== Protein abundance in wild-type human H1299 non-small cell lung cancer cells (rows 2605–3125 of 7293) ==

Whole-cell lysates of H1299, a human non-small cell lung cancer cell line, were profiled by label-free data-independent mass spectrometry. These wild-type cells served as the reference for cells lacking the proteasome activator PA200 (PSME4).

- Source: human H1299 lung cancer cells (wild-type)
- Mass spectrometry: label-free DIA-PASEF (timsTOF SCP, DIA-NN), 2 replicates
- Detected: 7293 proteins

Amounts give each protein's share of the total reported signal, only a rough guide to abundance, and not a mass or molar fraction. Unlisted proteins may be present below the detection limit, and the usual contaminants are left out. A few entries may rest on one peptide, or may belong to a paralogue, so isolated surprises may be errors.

- PPP1R2 — 73 ppm
- SCRN2 — 73 ppm
- PLEKHO2 — 73 ppm
- SGSH — 73 ppm
- DPAGT1 — 73 ppm
- FBLN1 — 73 ppm
- STRIP1 — 73 ppm
- SLC25A20 — 73 ppm
- YTHDF2 — 73 ppm
- LARP4 — 73 ppm
- RBM10 — 73 ppm
- SLAIN2 — 73 ppm
- STX8 — 73 ppm
- GPHN — 73 ppm
- CCDC22 — 73 ppm
- EIF1AX — 73 ppm
- AAR2 — 73 ppm
- OR5AU1 — 73 ppm, detected in 1 of 2
- TKFC — 73 ppm
- TRNT1 — 73 ppm
- ALG1 — 72 ppm
- GAA — 72 ppm
- TTN — 72 ppm
- GPT — 72 ppm
- NUCB2 — 72 ppm
- NUMBL — 72 ppm
- C4A — 72 ppm
- DIP2B — 72 ppm
- APLP2 — 72 ppm
- SMG8 — 72 ppm
- AARSD1 — 72 ppm
- GPD1L — 72 ppm
- VCPIP1 — 72 ppm
- UBQLN4 — 72 ppm
- RRAGC — 72 ppm
- SNX7 — 72 ppm
- PTPN2 — 72 ppm
- RPA3 — 72 ppm
- ME1 — 72 ppm
- DHCR7 — 72 ppm
- RHOT2 — 72 ppm
- WDR48 — 72 ppm
- TUBG2 — 72 ppm
- USP24 — 72 ppm
- RPLP1 — 72 ppm
- ATP1A4 — 72 ppm
- MSH2 — 72 ppm
- CEP192 — 72 ppm
- STAMBP — 71 ppm
- EXOSC6 — 71 ppm
- LANCL1 — 71 ppm
- MTDH — 71 ppm
- STK25 — 71 ppm
- GSTZ1 — 71 ppm
- PRRC2A — 71 ppm
- CGN — 71 ppm
- PTP4A1 — 71 ppm
- NACA4P — 71 ppm, detected in 1 of 2
- SERPINB1 — 71 ppm
- WARS2 — 71 ppm
- ASPSCR1 — 71 ppm
- ENO3 — 71 ppm
- COG4 — 71 ppm
- LRRC1 — 71 ppm
- CMTR1 — 71 ppm
- PLAA — 71 ppm
- LDLR — 71 ppm
- TAP1 — 71 ppm
- RAC1 — 71 ppm
- KIAA1671 — 71 ppm
- RRAGA — 71 ppm
- TBC1D9B — 70 ppm
- SRGAP2C — 70 ppm
- CORO1A — 70 ppm
- FASTKD5 — 70 ppm
- PRPS1 — 70 ppm
- NIPBL — 70 ppm
- MAP1B — 70 ppm
- NAA16 — 70 ppm
- C3 — 70 ppm
- FXN — 70 ppm
- UNG — 70 ppm
- PLTP — 70 ppm
- FNTA — 70 ppm
- DIS3L2 — 70 ppm
- CKAP2 — 70 ppm
- MYH14 — 70 ppm
- LHPP — 70 ppm
- SYNE1 — 70 ppm
- KIF2C — 70 ppm
- EXOSC8 — 70 ppm
- TEX264 — 70 ppm
- TBC1D23 — 70 ppm
- ETHE1 — 70 ppm
- STIM1 — 70 ppm
- M6PR — 70 ppm
- RABGAP1 — 70 ppm
- NDUFS6 — 70 ppm
- HACL1 — 70 ppm
- RTKN — 70 ppm
- TTC4 — 70 ppm
- ITCH — 70 ppm
- LRBA — 69 ppm
- STK38L — 69 ppm
- BID — 69 ppm
- ACYP1 — 69 ppm
- SSR1 — 69 ppm
- RIC8A — 69 ppm
- CLEC16A — 69 ppm
- POLR1A — 69 ppm
- PPIL4 — 69 ppm
- MARCHF5 — 69 ppm
- PTPRK — 69 ppm, detected in 1 of 2
- SPRYD7 — 69 ppm
- PPWD1 — 69 ppm
- ATP2C1 — 69 ppm
- SNTB2 — 69 ppm
- GPR107 — 69 ppm
- MAPK8 — 69 ppm
- PALS1 — 69 ppm
- ARSB — 69 ppm
- HNRNPUL2 — 69 ppm
- RPS6KA2 — 69 ppm
- UBE4A — 69 ppm
- MTO1 — 69 ppm
- MANBA — 69 ppm
- UBE2G2 — 68 ppm
- LMNB2 — 68 ppm
- RAB22A — 68 ppm
- RAB9A — 68 ppm
- TMED3 — 68 ppm
- SLC25A36 — 68 ppm
- CPSF4L — 68 ppm
- TRMU — 68 ppm
- NLRP2 — 68 ppm
- GPR108 — 68 ppm
- TRAM1 — 68 ppm
- RPIA — 68 ppm
- CD82 — 68 ppm
- DCTN5 — 68 ppm
- PKN2 — 68 ppm
- BUD31 — 68 ppm
- METTL2B — 68 ppm
- WASHC2A — 68 ppm
- ZC3H15 — 68 ppm
- USP47 — 68 ppm
- ADAM17 — 68 ppm
- SMC3 — 68 ppm
- WDR11 — 68 ppm
- PLBD1 — 68 ppm
- MRPS24 — 67 ppm
- CPD — 67 ppm
- CREB1 — 67 ppm
- PCTP — 67 ppm
- TPMT — 67 ppm
- HRAS — 67 ppm
- GOLGA7 — 67 ppm
- ATE1 — 67 ppm
- PNO1 — 67 ppm
- DNAAF10 — 67 ppm
- KIF3A — 67 ppm
- TMTC3 — 67 ppm
- MRPL20 — 67 ppm
- IDH3G — 67 ppm
- USP10 — 67 ppm
- MED4 — 67 ppm
- TRIM23 — 67 ppm, detected in 1 of 2
- RILPL1 — 67 ppm
- ZNF420 — 67 ppm
- TGOLN2 — 67 ppm
- PDF — 67 ppm
- TBC1D4 — 67 ppm
- SMG9 — 67 ppm
- PCCB — 67 ppm
- PLS1 — 67 ppm
- RFC3 — 67 ppm
- CSNK2A3 — 67 ppm
- NDUFV2 — 67 ppm
- SMIM20 — 67 ppm
- SAP18 — 67 ppm
- MMS19 — 67 ppm
- GSK3B — 67 ppm
- KIF4A — 67 ppm
- STAM2 — 67 ppm
- PRKAB1 — 67 ppm
- USP13 — 66 ppm
- NUDT4B — 66 ppm
- QTRT1 — 66 ppm
- EARS2 — 66 ppm
- ABCD3 — 66 ppm
- CASP8AP2 — 66 ppm
- RAD50 — 66 ppm
- POLR2A — 66 ppm
- CSTF2 — 66 ppm
- CRCP — 66 ppm
- SMARCE1 — 66 ppm
- ATAD1 — 66 ppm
- METTL3 — 66 ppm
- DERA — 66 ppm
- STAT3 — 66 ppm
- NOA1 — 66 ppm
- GALE — 66 ppm
- GOPC — 66 ppm
- CELF1 — 66 ppm
- PIK3C3 — 66 ppm
- PLIN2 — 65 ppm
- SLC25A19 — 65 ppm
- STARD9 — 65 ppm
- C11orf54 — 65 ppm
- KAT2A — 65 ppm
- TUBGCP2 — 65 ppm
- SYNGR1 — 65 ppm
- EPHB4 — 65 ppm
- CCDC9 — 65 ppm
- VKORC1L1 — 65 ppm
- LMF2 — 65 ppm
- SGTB — 65 ppm
- IBA57 — 65 ppm
- TBC1D13 — 65 ppm
- EMC7 — 65 ppm
- AKT1S1 — 65 ppm
- HOMER2 — 65 ppm
- CRYL1 — 65 ppm
- LTN1 — 65 ppm
- VPS37B — 65 ppm
- PARS2 — 64 ppm
- FOXRED1 — 64 ppm
- TARBP2 — 64 ppm
- PHKA2 — 64 ppm
- GMPPB — 64 ppm
- OARD1 — 64 ppm
- MACROH2A1 — 64 ppm
- PELO — 64 ppm
- USP11 — 64 ppm
- RHOC — 64 ppm
- ACIN1 — 64 ppm
- SPATS2L — 64 ppm
- NPC1 — 64 ppm
- SQOR — 64 ppm
- HMOX1 — 64 ppm
- SEC22A — 64 ppm
- CERS6 — 64 ppm
- CLCN7 — 64 ppm
- KMT2C — 64 ppm
- PFKFB2 — 64 ppm
- RIN1 — 64 ppm
- ACTR10 — 64 ppm
- TBL2 — 63 ppm
- PRRC2B — 63 ppm
- PRKCD — 63 ppm
- RPS6KB1 — 63 ppm
- ABCD4 — 63 ppm, detected in 1 of 2
- FIBP — 63 ppm
- NEK9 — 63 ppm
- MAD1L1 — 63 ppm
- CEND1 — 63 ppm
- ARMC1 — 63 ppm
- MMUT — 63 ppm
- ADAR — 63 ppm
- PDLIM2 — 63 ppm
- VPS50 — 63 ppm
- TBC1D10B — 63 ppm
- THYN1 — 63 ppm
- PDE6D — 63 ppm
- RAE1 — 63 ppm
- OGFOD1 — 63 ppm
- SLC5A6 — 63 ppm
- NAA35 — 63 ppm
- PHF3 — 63 ppm
- DNMBP — 63 ppm
- SCAMP1 — 63 ppm
- HERC2 — 63 ppm
- WDR44 — 63 ppm
- RBFOX2 — 63 ppm
- DNMT1 — 63 ppm
- PMVK — 63 ppm
- GOLGB1 — 63 ppm
- FYN — 63 ppm
- NAT14 — 63 ppm
- GPX8 — 63 ppm
- NUP214 — 63 ppm
- TOR1B — 63 ppm
- CLCN6 — 63 ppm
- RRAGD — 62 ppm
- SURF1 — 62 ppm
- HEATR1 — 62 ppm
- GPATCH8 — 62 ppm
- RBM20 — 62 ppm, detected in 1 of 2
- GATB — 62 ppm
- SARS2 — 62 ppm
- CDC16 — 62 ppm
- CMAS — 62 ppm
- U2SURP — 62 ppm
- KPNA1 — 62 ppm
- EPS8L2 — 62 ppm
- NARS2 — 62 ppm
- CTBP1 — 62 ppm
- PPIP5K2 — 62 ppm
- ARRB2 — 62 ppm
- RTN4IP1 — 62 ppm
- POLR2G — 62 ppm
- SLC1A4 — 62 ppm
- PIGK — 62 ppm
- CIP2A — 62 ppm
- GCFC2 — 62 ppm
- PDXP — 62 ppm
- TJAP1 — 62 ppm
- NPEPL1 — 62 ppm
- FBXO22 — 62 ppm
- CAB39L — 62 ppm
- SH3D19 — 62 ppm, detected in 1 of 2
- OXSM — 62 ppm
- XRN1 — 62 ppm
- EMC3 — 62 ppm
- NT5DC3 — 62 ppm
- ATRIP — 61 ppm
- TOR4A — 61 ppm
- ITSN1 — 61 ppm
- KDM1A — 61 ppm
- GPKOW — 61 ppm
- CFAP263 — 61 ppm, detected in 1 of 2
- PPAT — 61 ppm
- EZH2 — 61 ppm
- USP44 — 61 ppm
- PRKAA1 — 61 ppm
- EGLN1 — 61 ppm
- CRTAP — 61 ppm
- IFT27 — 61 ppm
- USE1 — 61 ppm
- BIRC3 — 61 ppm
- HEATR6 — 61 ppm
- PDCD4 — 61 ppm
- APH1A — 61 ppm
- TMEM245 — 61 ppm
- GSTM3 — 61 ppm
- UACA — 61 ppm
- H1-0 — 61 ppm
- RAD23A — 61 ppm
- ADGRE5 — 61 ppm
- MTHFS — 61 ppm
- DHX16 — 61 ppm
- PQBP1 — 61 ppm
- BAIAP2 — 61 ppm
- COG7 — 61 ppm
- MRPS33 — 61 ppm
- NF1 — 61 ppm
- RPE — 61 ppm
- PLXNA1 — 60 ppm
- NES — 60 ppm
- C2CD5 — 60 ppm
- PIR — 60 ppm
- SEZ6L2 — 60 ppm
- RAMAC — 60 ppm
- EHBP1L1 — 60 ppm
- CUL5 — 60 ppm
- TOP1 — 60 ppm
- SDC4 — 60 ppm
- PLD2 — 60 ppm
- PARL — 60 ppm
- PRPF31 — 60 ppm
- OPLAH — 60 ppm
- RIOK1 — 60 ppm
- ROCK1 — 60 ppm
- ATP6AP2 — 60 ppm
- SERPINB9 — 60 ppm
- SGF29 — 60 ppm
- SNX8 — 60 ppm
- ATP6V1D — 60 ppm
- PUDP — 60 ppm
- PHKB — 60 ppm
- GTPBP10 — 60 ppm
- MECR — 60 ppm
- UNC119B — 60 ppm
- PEX5 — 60 ppm
- DDI1 — 60 ppm
- HSF1 — 60 ppm
- RDH14 — 59 ppm
- UFM1 — 59 ppm
- DPCD — 59 ppm
- LPCAT2 — 59 ppm
- SDR39U1 — 59 ppm
- LRRC40 — 59 ppm
- PXK — 59 ppm
- GALNT2 — 59 ppm
- UQCR11 — 59 ppm
- TLK2 — 59 ppm
- TTI1 — 59 ppm
- RALGPS2 — 59 ppm
- TXLNG — 59 ppm
- ZCWPW1 — 59 ppm
- UBE2D1 — 59 ppm
- GEMIN4 — 59 ppm
- TMEM65 — 59 ppm
- CLMN — 59 ppm
- ALAD — 59 ppm
- SNAP25 — 59 ppm
- ERF — 59 ppm
- VHL — 59 ppm
- KDM5A — 59 ppm
- CNTROB — 59 ppm, detected in 1 of 2
- GNA13 — 58 ppm
- CYP2S1 — 58 ppm
- Q6ZSR9 Uncharacterized protein FLJ45252 — 58 ppm
- RABEP1 — 58 ppm
- ANKHD1 — 58 ppm
- GOLGA5 — 58 ppm
- XRN2 — 58 ppm
- TPR — 58 ppm
- LDAH — 58 ppm
- NSUN4 — 58 ppm
- HMBS — 58 ppm
- MRPS6 — 58 ppm
- PRPF6 — 58 ppm
- USP9Y — 58 ppm
- CCAR1 — 58 ppm
- ZW10 — 58 ppm
- CLPTM1L — 58 ppm
- DDX20 — 58 ppm
- TRA2B — 58 ppm
- SUOX — 58 ppm
- GTPBP4 — 58 ppm
- S100A16 — 58 ppm
- OTULIN — 58 ppm
- CSNK1D — 58 ppm
- MTIF2 — 58 ppm
- PCBD2 — 58 ppm
- LIN7A — 58 ppm
- BTF3 — 58 ppm
- FTL — 58 ppm
- RABGAP1L — 58 ppm
- INPPL1 — 58 ppm
- MUL1 — 58 ppm
- VTI1B — 58 ppm
- XAB2 — 58 ppm
- SPTLC2 — 58 ppm
- PSMG4 — 58 ppm
- LRCH4 — 58 ppm
- ACAD8 — 58 ppm
- TRMT11 — 58 ppm
- TCF25 — 58 ppm
- ALG5 — 58 ppm
- MIX23 — 58 ppm
- MTERF3 — 57 ppm
- YTHDF1 — 57 ppm
- DMAC2 — 57 ppm
- KEAP1 — 57 ppm
- CCDC91 — 57 ppm
- REEP6 — 57 ppm
- CYRIA — 57 ppm
- TRIOBP — 57 ppm
- ACSF2 — 57 ppm
- UBE2S — 57 ppm
- WDR82 — 57 ppm
- LIMD2 — 57 ppm
- NUP155 — 57 ppm
- WDR37 — 57 ppm
- NELFB — 57 ppm
- CSNK1A1 — 57 ppm
- GRPEL2 — 57 ppm
- RAB23 — 57 ppm
- P4HA1 — 57 ppm
- FDFT1 — 57 ppm
- DCTN6 — 57 ppm
- CPM — 57 ppm
- LRRFIP2 — 57 ppm
- RAB12 — 57 ppm
- MFSD1 — 57 ppm
- HS2ST1 — 57 ppm
- CDH3 — 57 ppm, detected in 1 of 2
- AKT1 — 57 ppm
- SEMA7A — 57 ppm, detected in 1 of 2
- DNAJC5 — 57 ppm
- POGLUT2 — 56 ppm
- COQ8B — 56 ppm
- ARHGAP17 — 56 ppm
- QSOX2 — 56 ppm
- PATL1 — 56 ppm
- NUP54 — 56 ppm
- THG1L — 56 ppm
- ATP6V1E2 — 56 ppm
- CEP41 — 56 ppm
- NBAS — 56 ppm
- ARHGEF7 — 56 ppm
- GNL2 — 56 ppm
- ERAL1 — 56 ppm
- UBXN6 — 56 ppm
- CETN2 — 56 ppm
- TRAPPC4 — 56 ppm
- HLTF — 56 ppm
- PIK3CB — 56 ppm
- ABCC4 — 56 ppm
- KLC2 — 56 ppm
- EHD3 — 56 ppm
- FRY — 56 ppm
- JAGN1 — 56 ppm
- NUP88 — 56 ppm
- NOP2 — 56 ppm
- PGP — 56 ppm
- CC2D1A — 56 ppm
- ADAM9 — 56 ppm
- PAAF1 — 56 ppm
- NDUFAB1 — 56 ppm
- PCGF6 — 56 ppm
- LRP1 — 56 ppm
- DCAF16 — 56 ppm
- PLGRKT — 56 ppm
- CYB5A — 56 ppm
- AHCYL1 — 56 ppm
- OSBPL9 — 56 ppm
- MINPP1 — 56 ppm
- BYSL — 56 ppm
- MCU — 55 ppm
- PCCA — 55 ppm
- DPF2 — 55 ppm
- CSRP2 — 55 ppm
- RANBP2 — 55 ppm
- SIK1B — 55 ppm, detected in 1 of 2
- HTT — 55 ppm
- RAP2C — 55 ppm
- ZNF560 — 55 ppm
- CKS2 — 55 ppm